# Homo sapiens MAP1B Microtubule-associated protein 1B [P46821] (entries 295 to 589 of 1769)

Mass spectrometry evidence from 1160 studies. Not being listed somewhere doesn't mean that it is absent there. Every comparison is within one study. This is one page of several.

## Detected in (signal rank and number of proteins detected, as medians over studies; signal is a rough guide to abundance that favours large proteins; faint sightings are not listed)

NCI-H1650 cells: #400 of 3300 (1 study)
pancreatic stellate cells: #360 of 2600 (2 studies, 170 to 540)
meningioma: #230 of 1100 (3 studies, 180 to 270)
pancreatic islets: #510 of 5200 (2 studies, 160 to 870)
placenta barrier model: #590 of 7000 (1 study)
HCA2 fibroblasts: #310 of 2000 (1 study)
mammary epithelial and breast cancer cell lines: #470 of 4300 (1 study)
SUIT-2.028 cells: #300 of 1700 (1 study)
urinary bladder: #490 of 4600 (1 study)
iPSC-derived cardiomyocytes: #490 of 4600 (8 studies, middle half 420 to 680)
thoracic aorta: #600 of 6800 (1 study)
HUVEC: #580 of 6000 (7 studies, 26 to 1200)
3D bone model: #430 of 3300 (1 study)
OVCAR-8 cells: #580 of 6000 (3 studies, 80 to 840)
OKF6/TERT1 cells: #480 of 4100 (1 study)
bladder cancer cell lines: #530 of 4900 (1 study)
pluripotent stem cells: #570 of 5600 (1 study)
iPS cells: #440 of 3400 (5 studies, 220 to 1300)
diffuse intrinsic pontine glioma cells: #390 of 2600 (1 study)
aortic endothelial cells: #610 of 6100 (2 studies, 390 to 830)
NLF cells: #470 of 3600 (1 study)
glomerulus: #320 of 1700 (4 studies, 200 to 680)
UM-UC-3 cells: #500 of 4100 (2 studies, 330 to 680)
adipose-derived stem cells: #440 of 3100 (1 study)
breast cell lines: #390 of 2300 (1 study)
cardiac fibroblasts: #460 of 3200 (2 studies, 120 to 800)
bone marrow mesenchymal progenitor cells: #480 of 3500 (1 study)
PANC-1 and stellate cell co-culture: #380 of 2200 (1 study)
LN-229 cells: #380 of 2000 (2 studies, 370 to 390)
LNCaP AI cells: #700 of 6700 (1 study)
PC-3 cells: #650 of 5800 (10 studies, middle half 400 to 1000)
adipocytes: #520 of 3700 (2 studies, 85 to 960)
pancreatic β-like cell spheroids: #420 of 2400 (1 study)
PC-3 and PC-3M cells: #450 of 2600 (1 study)
Flp-In 293 cells: #770 of 7700 (1 study)
WM-266-4 cells: #450 of 2500 (1 study)
kidney endothelial cells: #840 of 8500 (1 study)
UMRC-2 cells: #450 of 2400 (1 study)
seminal vesicle: #390 of 1800 (1 study)
SK-MEL-147 cells: #820 of 8000 (1 study)
brain capillary: #180 of 390 (1 study)
brain endothelial cells: #860 of 8500 (1 study)
lung endothelial cells: #860 of 8500 (1 study)
meninges: #500 of 2800 (2 studies, 280 to 720)
femoral artery: #570 of 3600 (1 study)
AC16 cells: #760 of 6500 (2 studies, 760 to 770)
RCC4 cells: #760 of 6300 (1 study)
HD-MB03 cells: #630 of 4300 (2 studies, 490 to 760)
HSMM-C3 cells: #620 of 4100 (1 study)
cytotrophoblast progenitor cells: #520 of 2900 (1 study)
carotid atherosclerotic plaque: #540 of 3000 (2 studies, 62 to 1000)
cardiac endothelial cells: #910 of 8400 (1 study)
hepatocyte-like cells: #570 of 3300 (1 study)
LPS141 cells: #820 of 6600 (1 study)
umbilical vein endothelial cells: #650 of 4100 (6 studies, 180 to 1000)
BEAS-2B cells: #720 of 5100 (2 studies, 540 to 900)
EA.hy926 cells: #900 of 7900 (2 studies, 460 to 1300)
tumor pericytes: #770 of 5600 (1 study)
testicular peritubular cells: #520 of 2600 (2 studies, 230 to 810)
MDA-MB-436 cells: #420 of 1600 (1 study)
U2OS cells: #730 of 5000 (19 studies, middle half 270 to 1000)
HEK293 Flp-In cells: #960 of 8400 (1 study)
hepatic progenitor cells: #610 of 3400 (1 study)
2102Ep cells: #600 of 3200 (1 study)
T24 cells: #800 of 5700 (3 studies, 57 to 1400)
liver endothelial cells: #980 of 8400 (1 study)
Expi293F cells: #620 of 3400 (1 study)
temporal artery: #690 of 4200 (1 study)
HFF cells infected with parasites (Toxoplasma gondii with Homo sapiens): #680 of 4000 (1 study)
SK-MEL-28 cells: #1100 of 11000 (1 study)
Caki-1 cells: #450 of 1700 (2 studies, 370 to 530)
heart left ventricle: #610 of 3100 (5 studies, 280 to 1600)
blood outgrowth endothelial cells: #1000 of 8300 (1 study)
patient-derived glioblastoma cells: #720 of 4100 (1 study)
colon submucosa/wall: #620 of 3000 (1 study)
coronary artery: #340 of 880 (1 study)
myotubes: #580 of 2500 (3 studies, 530 to 630)
MelJuSo cells: #830 of 5000 (2 studies, 710 to 940)
Flp-In T-REx 293 cells: #1100 of 8300 (1 study)
SCC13 cells: #770 of 4400 (1 study)
HT-1080 cells: #850 of 5000 (5 studies, 170 to 1400)
HFF-1 cells (Homo sapiens with Monkeypox virus): #660 of 3000 (1 study)
DAOY cells: #920 of 5900 (2 studies, 590 to 1300)
143B cells: #810 of 4500 (1 study)
HFF-1 cells: #830 of 4700 (4 studies, 200 to 1100)
cultured adipocytes: #940 of 6000 (1 study)
olfactory mucosa: #700 of 3300 (1 study)
Calu-3 cells (Homo sapiens with Severe acute respiratory syndrome coronavirus 2): #1100 of 7500 (2 studies, 120 to 2000)
DKFZ-BT40 cells: #940 of 5600 (1 study)
adrenal gland: #990 of 6300 (3 studies, 840 to 1200)
outer foreskin: #310 of 600 (1 study)
glomeruli: #780 of 3800 (2 studies, 460 to 1100)
stem cell-derived islets: #870 of 4700 (1 study)
inner foreskin: #310 of 580 (1 study)
HEK293 cells: #980 of 5900 (49 studies, middle half 480 to 1700)
cancer cell lines: #1100 of 6900 (2 studies, 400 to 1700)
fibroblastic foci: #670 of 2700 (1 study)
mural thrombus: #540 of 1700 (1 study)
breast: #990 of 5900 (3 studies, 450 to 1100)
CFPAC-1 cells: #610 of 2200 (2 studies, 500 to 710)
Panc-1 cells: #980 of 5600 (8 studies, middle half 670 to 1200)
low-grade serous ovarian cancer cells: #760 of 3400 (1 study)
HCC38 cells: #410 of 960 (1 study)
cerebral arteries: #270 of 430 (1 study)
Hep3B2.1-7 cells: #1100 of 6600 (1 study)
BLM cells: #1200 of 7700 (1 study)
urothelial cells: #1200 of 7500 (1 study)
left ventricle: #1000 of 5600 (4 studies, 740 to 1500)
hESC-derived organoids: #1200 of 7200 (1 study)
RD cells: #1200 of 7700 (2 studies, 940 to 1500)
NT2 cells: #1100 of 6100 (2 studies, 540 to 1600)
liver spheroids: #1100 of 5900 (1 study)
OV81.2 cells: #1200 of 7200 (1 study)
SU.86.86 cells: #1200 of 7900 (1 study)
kidney tubulointerstitium: #1200 of 6800 (1 study)
urothelial cells (Homo sapiens with BK polyomavirus): #1200 of 7500 (1 study)
uterosacral ligament: #420 of 870 (1 study)
MFM223 and MDA-MB-231 cells: #1200 of 6900 (1 study)
epithelial cells: #750 of 2900 (1 study)
visceral adipose tissue: #680 of 2300 (3 studies, 590 to 800)
KURAMOCHI cells: #1000 of 5100 (1 study)
dermis: #680 of 2300 (3 studies, 440 to 920)
HMC3 cells: #1300 of 8100 (2 studies, 810 to 1800)
adrenal medulla: #710 of 2400 (1 study)
PEO1 cells: #1200 of 6300 (1 study)
HMEC-1 cells: #840 of 3300 (1 study)
cultured cancer cells: #1300 of 8300 (1 study)
H1944 cells: #760 of 2700 (1 study)
pancreatic duct-like organoids: #1100 of 5200 (2 studies, 1000 to 1100)
22Rv1 cells: #1100 of 5600 (6 studies, 29 to 2600)
skin tumor: #1200 of 6500 (1 study)
occipital artery: #990 of 4200 (1 study)
786-O cells: #670 of 1900 (2 studies, 650 to 690)
Patu-T cells: #820 of 2800 (1 study)
placenta: #620 of 1600 (1 study)
A375 cells: #1200 of 5900 (14 studies, middle half 710 to 2400)
SK-HEP-1 cells: #940 of 3600 (1 study)
endothelial colony forming cells: #1400 of 8300 (1 study)
MD55A3 cells: #1400 of 7700 (1 study)
muscle-tendon tissue: #870 of 3000 (1 study)
T-REx-293 cells: #1300 of 7100 (2 studies, 810 to 1900)
subcutaneous adipose tissue: #890 of 3100 (4 studies, 810 to 1100)
WM239A cells: #1400 of 7200 (1 study)
arterial media: #410 of 670 (1 study)
lymphoma cell lines: #1500 of 9100 (1 study)
cardiac organoids: #1200 of 5200 (2 studies, 910 to 1400)
small airway: #840 of 2600 (1 study)
pancreatic tumor: #1200 of 5100 (4 studies, 420 to 1700)
THP-1 macrophages (Homo sapiens with Vaccinia virus): #1400 of 7200 (1 study)
HMy2.C1R cells: #1500 of 7700 (1 study)
Huh7 cells: #1400 of 7400 (9 studies, middle half 900 to 2500)
293T cells (Homo sapiens with Severe acute respiratory syndrome coronavirus 2): #1500 of 7600 (1 study)
SK-MEL-239 cells: #1200 of 4700 (1 study)
H460 cells: #1200 of 4800 (2 studies, 870 to 1500)
prostate tumor xenograft: #660 of 1500 (1 study)
skin: #1000 of 3700 (7 studies, 230 to 1900)
SNU-387 cells: #1400 of 6300 (2 studies, 130 to 2600)
prostate cancer cells: #1200 of 4500 (4 studies, 310 to 2800)
gastric tumor stroma: #680 of 1500 (1 study)
oral squamous cell carcinoma tissue: #710 of 1700 (1 study)
olfactory neuroepithelial cells: #950 of 2900 (1 study)
ovarian tumor: #1500 of 7300 (3 studies, 900 to 3800)
cardiac microtissue: #1000 of 3300 (1 study)
QBI-293 cells: #1500 of 7000 (1 study)
K562 cells: #1400 of 6000 (22 studies, middle half 790 to 1900)
head and neck squamous cell carcinoma tumor: #1700 of 9200 (1 study)
honeycomb cyst airway: #1100 of 3500 (1 study)
breast tumor: #1300 of 4900 (3 studies, 1200 to 1700)
anus: #920 of 2600 (1 study)
NCI-H1975 cells: #1300 of 5500 (2 studies, 470 to 2200)
HEK293T cells: #1300 of 5400 (42 studies, middle half 760 to 2000)
carotid artery: #850 of 2200 (1 study)
NCH82 cells: #930 of 2600 (1 study)
293T cells: #1300 of 5400 (2 studies, 1200 to 1500)
pancreatic tumor stroma: #810 of 1900 (1 study)
RH36 cells: #1200 of 4300 (1 study)
gastric cancer cell lines: #1600 of 7500 (1 study)
C-28/I2 cells: #1200 of 3800 (1 study)
MDA-MB-468 cells: #1800 of 8200 (2 studies, 1500 to 2100)
NCI-H660 cells: #1900 of 9500 (1 study)
Ramos cells: #1500 of 5500 (4 studies, 800 to 1900)
right atrial appendage: #1300 of 3900 (1 study)
amnion: #930 of 2100 (1 study)
BT-474 cells: #1500 of 5600 (3 studies, 780 to 5800)
keratinocytes: #1400 of 4600 (2 studies)
NUGC cells: #960 of 2200 (1 study)
HK-2 cells: #1400 of 4600 (2 studies, 460 to 2300)
granulosa cells: #1300 of 4000 (4 studies, 630 to 2100)
melanoma: #1800 of 7300 (3 studies, 700 to 2000)
trophectoderm-like cells: #1900 of 8600 (1 study)
PSN1 cells: #2000 of 8900 (1 study)
ES-2 cells: #1500 of 4800 (1 study)
SK-BR-3 cells: #1600 of 5600 (1 study)
kidney organoids: #1300 of 3800 (2 studies, 760 to 1900)
SF188 cells: #1100 of 2800 (1 study)
metastatic pancreatic ductal adenocarcinoma tumor: #1800 of 7000 (1 study)
LN-18 cells: #1100 of 2300 (1 study)
pancreatic cancer cells: #1600 of 5100 (2 studies, 1500 to 1700)
skeletal muscle fibers: #1200 of 2800 (2 studies, 1100 to 1300)
NCI-H1568 cells: #1900 of 7200 (1 study)
IMR-90 cells: #1900 of 7500 (1 study)
aortic valve: #1400 of 3800 (1 study)
CuFi-5 cells: #1400 of 3700 (1 study)
H1688 cells: #1100 of 2200 (1 study)
nasal epithelium ALI culture (Homo sapiens with Severe acute respiratory syndrome coronavirus 2): #1500 of 4300 (1 study)
nasal epithelium ALI culture: #1500 of 4300 (1 study)
anterior lens capsule: #1700 of 5500 (1 study)
interventricular septum: #1700 of 5400 (1 study)
QH cells: #1400 of 3500 (1 study)
JHOC-5 cells: #1900 of 6900 (2 studies, 1800 to 2100)
bone marrow plasma cells: #1300 of 2800 (1 study)
iPSC-derived cardiomyocyte differentiation culture: #1600 of 4400 (1 study)
HEL cells: #1700 of 5500 (1 study)
Hs68 cells: #800 of 1200 (1 study)
N/TERT keratinocytes: #1600 of 4700 (1 study)
LS180 cells: #2500 of 11000 (1 study)
appendix: #1100 of 2000 (1 study)
SW480 cells: #2000 of 6900 (7 studies, 1000 to 2400)
heart: #1600 of 4200 (3 studies, 1300 to 1900)
colon: #1600 of 4300 (7 studies, 470 to 2800)
lung: #1600 of 4000 (8 studies, middle half 1300 to 1900)
H1299 cells: #2200 of 7300 (3 studies, 1100 to 2700)
VL-17A cells: #2000 of 6100 (1 study)
Huh7 cells (Homo sapiens with Severe acute respiratory syndrome coronavirus 2): #2000 of 5900 (2 studies, 1600 to 2500)
left ventricle myocardium: #1400 of 2700 (1 study)
blood platelets: #1700 of 4100 (1 study)
colon mucosa: #1800 of 4200 (3 studies, 1700 to 1800)
outer annulus fibrosus: #1100 of 1500 (1 study)
HepAD38 cells: #1800 of 4400 (1 study)
HEK293T cells (Homo sapiens with Severe acute respiratory syndrome coronavirus 2): #2000 of 5200 (1 study)
induced hepatocytes: #2100 of 5900 (1 study)
CaOV3 cells: #1900 of 5000 (1 study)
bronchoalveolar lavage fluid: #1200 of 2000 (1 study)
BT40 cells: #1900 of 4600 (1 study)
DU145 cells: #2200 of 6200 (2 studies, 760 to 3600)
thyroid gland: #1800 of 4100 (2 studies)
myocardium: #1500 of 2800 (1 study)
Capan-2 cells: #2000 of 4900 (1 study)
amniotic fluid cells: #1500 of 2700 (1 study)
Ishikawa cells: #2400 of 6800 (1 study)
LNCaP-abl cells: #1200 of 1900 (1 study)
lung adenocarcinoma cells: #2400 of 7100 (2 studies, 420 to 4400)
exocrine pancreas parenchyma: #2200 of 5900 (1 study)
pancreatic stroma: #1300 of 2000 (1 study)
Huh7 xenograft tumor (Homo sapiens with Mus musculus): #1900 of 4400 (1 study)
K029A cells: #2400 of 6600 (1 study)
A2780 cells: #2300 of 6100 (4 studies, 360 to 2900)
bronchial epithelial cells: #2200 of 5500 (1 study)
bronchial epithelial cells (Homo sapiens with Severe acute respiratory syndrome coronavirus 2): #2200 of 5400 (1 study)
intestine: #1500 of 2600 (1 study)
MO3.13 cells: #1500 of 2400 (2 studies, 830 to 2100)
right ventricle myocardium: #1600 of 2600 (1 study)
UPMD2 cells: #1700 of 3200 (1 study)
MEG-01 cells: #2600 of 7300 (2 studies, 1700 to 3600)
kidney: #2000 of 4200 (4 studies, 960 to 2200)
lung tumor: #2100 of 4700 (5 studies, 460 to 4500)
HEK293A cells: #2100 of 4400 (1 study)
esophagus: #2100 of 4600 (4 studies, 570 to 3100)
CHLA-266 cells: #1700 of 2700 (1 study)
OV231 cells: #2700 of 7200 (1 study)
HCT116 cells: #2500 of 6300 (13 studies, middle half 2000 to 2700)
oral squamous cell carcinoma: #2200 of 4600 (1 study)
SW620 cells: #2600 of 6800 (3 studies, 1100 to 4100)
JeKo-1 cells: #2400 of 5500 (1 study)
skeletal muscle: #2000 of 3900 (4 studies, 1100 to 2900)
HPAF-II cells: #2300 of 4900 (1 study)
melanoma tumor: #1700 of 2700 (1 study)
HepG2 cells: #2800 of 7000 (16 studies, middle half 1900 to 3100)
bronchial epithelial cells (Homo sapiens with Severe acute respiratory syndrome-related coronavirus): #2500 of 5400 (1 study)
MCF7 and T47D cells: #2900 of 7400 (1 study)
limbal epithelial stem cells: #2200 of 4100 (1 study)
H1975 cells: #1900 of 3000 (1 study)
colorectal tumor: #2700 of 6300 (2 studies, 1700 to 3700)
intracellular in epithelial cells (Pseudomonas aeruginosa with Homo sapiens): #2300 of 4200 (1 study)
kidney cortex: #2700 of 6200 (1 study)
endometrium: #2200 of 4000 (1 study)
ovarian carcinoma: #2400 of 4400 (1 study)
THP-1 cells: #2800 of 6000 (11 studies, middle half 2400 to 3200)
Jurkat cells: #3300 of 8000 (4 studies, 1300 to 5800)
MCF10A cells: #3200 of 7400 (3 studies, 1000 to 5000)
pancreas: #3000 of 6300 (2 studies, 1800 to 4300)
articular chondrocytes: #2400 of 4000 (2 studies, 480 to 4300)
BeWo b30 cells: #2200 of 3300 (1 study)
MCF-7 cells: #3400 of 7800 (6 studies, 660 to 5800)
liver metastasis: #3300 of 7000 (1 study)
peripheral blood leukemia cells: #3100 of 5600 (1 study)
OVCAR-3 cells: #3800 of 8700 (2 studies, 3100 to 4500)
kidney tubules: #2900 of 5000 (1 study)
NCI-H2030 cells: #3300 of 6500 (2 studies, 1700 to 4900)
KYSE-270 cells: #3800 of 8300 (1 study)
exocrine pancreas: #3500 of 6700 (1 study)
skull: #2800 of 4200 (2 studies, 2300 to 3300)
EBC-1 cells: #3600 of 7100 (1 study)
intestinal epithelial cell monolayers: #3200 of 5500 (1 study)
skull bone marrow: #2900 of 4300 (1 study)